Gallus gallus PDHX – Dihydrolipoamide acetyltransferase component of pyruvate dehydrogenase complex [A0A1D5PUL8]

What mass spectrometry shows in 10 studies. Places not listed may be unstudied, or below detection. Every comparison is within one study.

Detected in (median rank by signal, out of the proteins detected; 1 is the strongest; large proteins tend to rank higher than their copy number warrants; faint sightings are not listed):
* liver — rank 550 of 3300 (2 studies, 510 to 600)
* DT40 cells — rank 1100 of 5100 (2 studies, 600 to 1500)
* bursa of Fabricius (Gallus gallus with Reticuloendotheliosis virus) — rank 1400 of 5600 (1 study)
* skeletal muscle — rank 600 of 1000 (1 study)
* chondrogenic micromass culture — rank 1400 of 5900 (1 study)
* midbrain — rank 1600 of 5800 (1 study)
* embryonic fibroblasts — rank 1200 of 2300 (1 study)
* brain — rank 2400 of 6300 (1 study)

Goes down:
* day 15 vs day 1 of chondrogenic culture — chondrogenic micromass cultures from chicken embryonic limb bud chondroprogenitor cells — 2.3-fold (n=3)
* day 6 vs day 1 of chondrogenic culture — chondrogenic micromass cultures from chicken embryonic limb bud chondroprogenitor cells — 2.4-fold (n=3)

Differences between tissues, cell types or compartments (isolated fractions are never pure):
* migrasomes (trypsin) vs cell body — Gallus gallus embryo cells — 2.1-fold higher (n=2)